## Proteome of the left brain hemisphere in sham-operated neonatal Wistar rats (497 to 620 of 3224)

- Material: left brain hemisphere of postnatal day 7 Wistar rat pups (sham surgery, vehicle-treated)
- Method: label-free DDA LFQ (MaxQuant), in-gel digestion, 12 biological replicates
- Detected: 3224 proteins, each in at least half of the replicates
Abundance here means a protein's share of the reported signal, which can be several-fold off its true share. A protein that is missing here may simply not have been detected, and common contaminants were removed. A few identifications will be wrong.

{"rank": 497, "gene_or_accession": "NP_001258019.1", "protein_name": "myristoylated alanine-rich C-kinase substrate", "share (ppm)": 350}
{"rank": 498, "gene_or_accession": "Rpl10a", "protein_name": "Large ribosomal subunit protein uL1", "share (ppm)": 340}
{"rank": 499, "gene_or_accession": "Prepl", "protein_name": "Prolyl endopeptidase-like", "share (ppm)": 340}
{"rank": 500, "gene_or_accession": "Slc12a5", "protein_name": "Solute carrier family 12 member 5", "share (ppm)": 340}
{"rank": 501, "gene_or_accession": "NP_001009637.1", "protein_name": "leucine--tRNA ligase, cytoplasmic", "share (ppm)": 340}
{"rank": 502, "gene_or_accession": "Rpl8", "protein_name": "Large ribosomal subunit protein uL2", "share (ppm)": 340}
{"rank": 503, "gene_or_accession": "Eif3c", "protein_name": "Eukaryotic translation initiation factor 3 subunit C", "share (ppm)": 340}
{"rank": 504, "gene_or_accession": "XP_006249160.1", "protein_name": "huntingtin-interacting protein 1 isoform X2", "share (ppm)": 340}
{"rank": 505, "gene_or_accession": "Phgdh", "protein_name": "D-3-phosphoglycerate dehydrogenase", "share (ppm)": 340}
{"rank": 506, "gene_or_accession": "Ppm1e", "protein_name": "Protein phosphatase 1E", "share (ppm)": 340}
{"rank": 507, "gene_or_accession": "NP_001006973.1", "protein_name": "NADH dehydrogenase [ubiquinone] flavoprotein 1, mitochondrial", "share (ppm)": 340}
{"rank": 508, "gene_or_accession": "Rala", "protein_name": "Ras-related protein Ral-A", "share (ppm)": 340}
{"rank": 509, "gene_or_accession": "NP_001094180.1", "protein_name": "alpha-1,3/1,6-mannosyltransferase ALG2", "share (ppm)": 340}
{"rank": 510, "gene_or_accession": "Psmc1", "protein_name": "26S proteasome regulatory subunit 4", "share (ppm)": 340}
{"rank": 511, "gene_or_accession": "Lasp1", "protein_name": "LIM and SH3 domain protein 1", "share (ppm)": 340}
{"rank": 512, "gene_or_accession": "Camk2d", "protein_name": "Calcium/calmodulin-dependent protein kinase type II subunit delta", "share (ppm)": 340}
{"rank": 513, "gene_or_accession": "Csnk2a1", "protein_name": "Casein kinase II subunit alpha", "share (ppm)": 330}
{"rank": 514, "gene_or_accession": "NP_001258431.1", "protein_name": "catenin delta-2", "share (ppm)": 330}
{"rank": 515, "gene_or_accession": "Aldh1l1", "protein_name": "Cytosolic 10-formyltetrahydrofolate dehydrogenase", "share (ppm)": 330}
{"rank": 516, "gene_or_accession": "Caprin1", "protein_name": "Caprin-1", "share (ppm)": 330}
{"rank": 517, "gene_or_accession": "Idh3B", "protein_name": "Isocitrate dehydrogenase [NAD] subunit beta, mitochondrial", "share (ppm)": 330}
{"rank": 518, "gene_or_accession": "NP_001013223.2", "protein_name": "myelin expression factor 2", "share (ppm)": 330}
{"rank": 519, "gene_or_accession": "App", "protein_name": "Amyloid-beta precursor protein", "share (ppm)": 330}
{"rank": 520, "gene_or_accession": "Map2k1", "protein_name": "Dual specificity mitogen-activated protein kinase kinase 1", "share (ppm)": 330}
{"rank": 521, "gene_or_accession": "Sec31a", "protein_name": "Protein transport protein Sec31A", "share (ppm)": 330}
{"rank": 522, "gene_or_accession": "Rab2a", "protein_name": "Ras-related protein Rab-2A", "share (ppm)": 330}
{"rank": 523, "gene_or_accession": "XP_038961052.1", "protein_name": "ganglioside-induced differentiation-associated protein 1-like 1 isoform X2", "share (ppm)": 330}
{"rank": 524, "gene_or_accession": "XP_006253420.1", "protein_name": "voltage-dependent anion-selective channel protein 3 isoform X1", "share (ppm)": 330}
{"rank": 525, "gene_or_accession": "Dnm3", "protein_name": "Dynamin-3", "share (ppm)": 330}
{"rank": 526, "gene_or_accession": "Gmps", "protein_name": "GMP synthase [glutamine-hydrolyzing]", "share (ppm)": 330}
{"rank": 527, "gene_or_accession": "XP_008763723.1", "protein_name": "CYFIP-related Rac1 interactor B isoform X2", "share (ppm)": 330}
{"rank": 528, "gene_or_accession": "Psmc5", "protein_name": "26S proteasome regulatory subunit 8", "share (ppm)": 330}
{"rank": 529, "gene_or_accession": "XP_038934749.1", "protein_name": "cytochrome c-1 isoform X1", "share (ppm)": 330}
{"rank": 530, "gene_or_accession": "Adgrl1", "protein_name": "Adhesion G protein-coupled receptor L1", "share (ppm)": 330}
{"rank": 531, "gene_or_accession": "Arhgap35", "protein_name": "Rho GTPase-activating protein 35", "share (ppm)": 330}
{"rank": 532, "gene_or_accession": "Nrxn2", "protein_name": "Neurexin-2", "share (ppm)": 330}
{"rank": 533, "gene_or_accession": "Uso1", "protein_name": "General vesicular transport factor p115", "share (ppm)": 330}
{"rank": 534, "gene_or_accession": "Nfasc", "protein_name": "Neurofascin", "share (ppm)": 330}
{"rank": 535, "gene_or_accession": "Gria2", "protein_name": "Glutamate receptor 2", "share (ppm)": 330}
{"rank": 536, "gene_or_accession": "NP_114468.2", "protein_name": "dnaJ homolog subfamily A member 2", "share (ppm)": 330}
{"rank": 537, "gene_or_accession": "Snap25", "protein_name": "Synaptosomal-associated protein 25", "share (ppm)": 330}
{"rank": 538, "gene_or_accession": "NP_599161.2", "protein_name": "cathepsin D precursor", "share (ppm)": 320}
{"rank": 539, "gene_or_accession": "Ahcy", "protein_name": "Adenosylhomocysteinase", "share (ppm)": 320}
{"rank": 540, "gene_or_accession": "XP_038953004.1", "protein_name": "E3 ubiquitin-protein ligase RNF14 isoform X1", "share (ppm)": 320}
{"rank": 541, "gene_or_accession": "Nrdc", "protein_name": "Nardilysin", "share (ppm)": 320}
{"rank": 542, "gene_or_accession": "Rab6a", "protein_name": "Ras-related protein Rab-6A", "share (ppm)": 320}
{"rank": 543, "gene_or_accession": "XP_001062510.4", "protein_name": "serine/threonine-protein phosphatase 2A 56 kDa regulatory subunit delta isoform isoform X2", "share (ppm)": 320}
{"rank": 544, "gene_or_accession": "Git1", "protein_name": "ARF GTPase-activating protein GIT1", "share (ppm)": 320}
{"rank": 545, "gene_or_accession": "Fkbp1a", "protein_name": "Peptidyl-prolyl cis-trans isomerase FKBP1A", "share (ppm)": 320}
{"rank": 546, "gene_or_accession": "XP_038966072.1", "protein_name": "heterogeneous nuclear ribonucleoprotein R isoform X2", "share (ppm)": 320}
{"rank": 547, "gene_or_accession": "XP_038946789.1", "protein_name": "RAB11-binding protein RELCH isoform X8", "share (ppm)": 320}
{"rank": 548, "gene_or_accession": "Pde2a", "protein_name": "cGMP-dependent 3',5'-cyclic phosphodiesterase", "share (ppm)": 320}
{"rank": 549, "gene_or_accession": "NP_059055.2", "protein_name": "ras-related protein Rab-10", "share (ppm)": 320}
{"rank": 550, "gene_or_accession": "NP_001014209.1", "protein_name": "lanC-like protein 2", "share (ppm)": 320}
{"rank": 551, "gene_or_accession": "Pacsin1", "protein_name": "Protein kinase C and casein kinase substrate in neurons protein 1", "share (ppm)": 320}
{"rank": 552, "gene_or_accession": "Ddah1", "protein_name": "N(G),N(G)-dimethylarginine dimethylaminohydrolase 1", "share (ppm)": 320}
{"rank": 553, "gene_or_accession": "Capn2", "protein_name": "Calpain-2 catalytic subunit", "share (ppm)": 320}
{"rank": 554, "gene_or_accession": "Khdrbs1", "protein_name": "KH domain-containing, RNA-binding, signal transduction-associated protein 1", "share (ppm)": 310}
{"rank": 555, "gene_or_accession": "Fh", "protein_name": "Fumarate hydratase, mitochondrial", "share (ppm)": 310}
{"rank": 556, "gene_or_accession": "Rars1", "protein_name": "Arginine--tRNA ligase, cytoplasmic", "share (ppm)": 310}
{"rank": 557, "gene_or_accession": "XP_006250798.1", "protein_name": "ras GTPase-activating protein-binding protein 2 isoform X1", "share (ppm)": 310}
{"rank": 558, "gene_or_accession": "Bzw1", "protein_name": "eIF5-mimic protein 2", "share (ppm)": 310}
{"rank": 559, "gene_or_accession": "Cpe", "protein_name": "Carboxypeptidase E", "share (ppm)": 310}
{"rank": 560, "gene_or_accession": "NP_001155883.1", "protein_name": "ephrin type-A receptor 4 precursor", "share (ppm)": 310}
{"rank": 561, "gene_or_accession": "Prkce", "protein_name": "Protein kinase C epsilon type", "share (ppm)": 310}
{"rank": 562, "gene_or_accession": "NP_001008218.1", "protein_name": "proteasome subunit alpha type-7", "share (ppm)": 310}
{"rank": 563, "gene_or_accession": "Xpo1", "protein_name": "Exportin-1", "share (ppm)": 310}
{"rank": 564, "gene_or_accession": "XP_006229632.1", "protein_name": "filamin-A isoform X2", "share (ppm)": 310}
{"rank": 565, "gene_or_accession": "Prdx5", "protein_name": "Peroxiredoxin-5, mitochondrial", "share (ppm)": 310}
{"rank": 566, "gene_or_accession": "Cops2", "protein_name": "COP9 signalosome complex subunit 2", "share (ppm)": 310}
{"rank": 567, "gene_or_accession": "NP_001292149.1", "protein_name": "heterogeneous nuclear ribonucleoprotein U-like protein 2", "share (ppm)": 310}
{"rank": 568, "gene_or_accession": "Hadhb", "protein_name": "Trifunctional enzyme subunit beta, mitochondrial", "share (ppm)": 310}
{"rank": 569, "gene_or_accession": "Rps6", "protein_name": "Small ribosomal subunit protein eS6", "share (ppm)": 310}
{"rank": 570, "gene_or_accession": "Phb2", "protein_name": "Prohibitin-2", "share (ppm)": 310}
{"rank": 571, "gene_or_accession": "Atat1", "protein_name": "Alpha-tubulin N-acetyltransferase 1", "share (ppm)": 300}
{"rank": 572, "gene_or_accession": "Psma2", "protein_name": "Proteasome subunit alpha type-2", "share (ppm)": 300}
{"rank": 573, "gene_or_accession": "Erc1", "protein_name": "ELKS/Rab6-interacting/CAST family member 1", "share (ppm)": 300}
{"rank": 574, "gene_or_accession": "XP_006238508.1", "protein_name": "putative tyrosine-protein phosphatase auxilin isoform X1", "share (ppm)": 300}
{"rank": 575, "gene_or_accession": "Capza2", "protein_name": "F-actin-capping protein subunit alpha-2", "share (ppm)": 300}
{"rank": 576, "gene_or_accession": "Prkar2a", "protein_name": "cAMP-dependent protein kinase type II-alpha regulatory subunit", "share (ppm)": 300}
{"rank": 577, "gene_or_accession": "Gad2", "protein_name": "Glutamate decarboxylase 2", "share (ppm)": 300}
{"rank": 578, "gene_or_accession": "Ahsg", "protein_name": "Alpha-2-HS-glycoprotein", "share (ppm)": 300}
{"rank": 579, "gene_or_accession": "NP_001178042.2", "protein_name": "copine-6", "share (ppm)": 300}
{"rank": 580, "gene_or_accession": "Copg1", "protein_name": "Coatomer subunit gamma-1", "share (ppm)": 300}
{"rank": 581, "gene_or_accession": "NP_001020585.1", "protein_name": "histidine--tRNA ligase, cytoplasmic", "share (ppm)": 290}
{"rank": 582, "gene_or_accession": "Dars1", "protein_name": "Aspartate--tRNA ligase, cytoplasmic", "share (ppm)": 290}
{"rank": 583, "gene_or_accession": "Camk4", "protein_name": "Calcium/calmodulin-dependent protein kinase type IV", "share (ppm)": 290}
{"rank": 584, "gene_or_accession": "Rab11b", "protein_name": "Ras-related protein Rab-11B", "share (ppm)": 290}
{"rank": 585, "gene_or_accession": "Txnl1", "protein_name": "Thioredoxin-like protein 1", "share (ppm)": 290}
{"rank": 586, "gene_or_accession": "Ptn", "protein_name": "Pleiotrophin", "share (ppm)": 290}
{"rank": 587, "gene_or_accession": "Acaca", "protein_name": "Acetyl-CoA carboxylase 1", "share (ppm)": 290}
{"rank": 588, "gene_or_accession": "Rpl6", "protein_name": "Large ribosomal subunit protein eL6", "share (ppm)": 290}
{"rank": 589, "gene_or_accession": "XP_038968332.1", "protein_name": "tryptophan--tRNA ligase, cytoplasmic isoform X1", "share (ppm)": 290}
{"rank": 590, "gene_or_accession": "XP_017456753.1", "protein_name": "transportin-2 isoform X2", "share (ppm)": 290}
{"rank": 591, "gene_or_accession": "Elp1", "protein_name": "Elongator complex protein 1", "share (ppm)": 290}
{"rank": 592, "gene_or_accession": "Ube2n", "protein_name": "Ubiquitin-conjugating enzyme E2 N", "share (ppm)": 290}
{"rank": 593, "gene_or_accession": "Xpnpep1", "protein_name": "Xaa-Pro aminopeptidase 1", "share (ppm)": 290}
{"rank": 594, "gene_or_accession": "Phb1", "protein_name": "Prohibitin 1", "share (ppm)": 280}
{"rank": 595, "gene_or_accession": "Atxn10", "protein_name": "Ataxin-10", "share (ppm)": 280}
{"rank": 596, "gene_or_accession": "XP_230637.6", "protein_name": "ribosome-binding protein 1 isoform X3", "share (ppm)": 280}
{"rank": 597, "gene_or_accession": "Dpp6", "protein_name": "A-type potassium channel modulatory protein DPP6", "share (ppm)": 280}
{"rank": 598, "gene_or_accession": "Alox15", "protein_name": "Polyunsaturated fatty acid lipoxygenase ALOX15", "share (ppm)": 280}
{"rank": 599, "gene_or_accession": "Ilf2", "protein_name": "Interleukin enhancer-binding factor 2", "share (ppm)": 280}
{"rank": 600, "gene_or_accession": "XP_017452485.1", "protein_name": "eukaryotic peptide chain release factor GTP-binding subunit ERF3A isoform X1", "share (ppm)": 280}
{"rank": 601, "gene_or_accession": "Esd", "protein_name": "S-formylglutathione hydrolase", "share (ppm)": 280}
{"rank": 602, "gene_or_accession": "NP_001264172.1", "protein_name": "40S ribosomal protein S5 isoform 1", "share (ppm)": 280}
{"rank": 603, "gene_or_accession": "Psma4", "protein_name": "Proteasome subunit alpha type-4", "share (ppm)": 280}
{"rank": 604, "gene_or_accession": "Tars1", "protein_name": "Threonine--tRNA ligase 1, cytoplasmic", "share (ppm)": 280}
{"rank": 605, "gene_or_accession": "Rtn3", "protein_name": "Reticulon-3", "share (ppm)": 280}
{"rank": 606, "gene_or_accession": "Wdr7", "protein_name": "WD repeat-containing protein 7", "share (ppm)": 280}
{"rank": 607, "gene_or_accession": "Dbnl", "protein_name": "Drebrin-like protein", "share (ppm)": 280}
{"rank": 608, "gene_or_accession": "XP_038953259.1", "protein_name": "transcriptional activator protein Pur-alpha", "share (ppm)": 280}
{"rank": 609, "gene_or_accession": "Serpina1", "protein_name": "Alpha-1-antiproteinase", "share (ppm)": 280}
{"rank": 610, "gene_or_accession": "NP_036818.2", "protein_name": "visinin-like protein 1", "share (ppm)": 280}
{"rank": 611, "gene_or_accession": "Gpd2", "protein_name": "Glycerol-3-phosphate dehydrogenase, mitochondrial", "share (ppm)": 280}
{"rank": 612, "gene_or_accession": "Kif1a", "protein_name": "Kinesin-like protein KIF1A", "share (ppm)": 280}
{"rank": 613, "gene_or_accession": "Cops4", "protein_name": "COP9 signalosome complex subunit 4", "share (ppm)": 270}
{"rank": 614, "gene_or_accession": "Nsfl1c", "protein_name": "NSFL1 cofactor p47", "share (ppm)": 270}
{"rank": 615, "gene_or_accession": "NP_001008325.1", "protein_name": "eukaryotic translation initiation factor 4B", "share (ppm)": 270}
{"rank": 616, "gene_or_accession": "Sfxn3", "protein_name": "Sideroflexin-3", "share (ppm)": 270}
{"rank": 617, "gene_or_accession": "XP_038948782.1", "protein_name": "60S ribosomal protein L13-like", "share (ppm)": 270}
{"rank": 618, "gene_or_accession": "NP_001005875.1", "protein_name": "26S proteasome non-ATPase regulatory subunit 12", "share (ppm)": 270}
{"rank": 619, "gene_or_accession": "XP_008769755.1", "protein_name": "isoleucine--tRNA ligase, cytoplasmic isoform X1", "share (ppm)": 270}
{"rank": 620, "gene_or_accession": "Hsd17b4", "protein_name": "Peroxisomal multifunctional enzyme type 2", "share (ppm)": 270}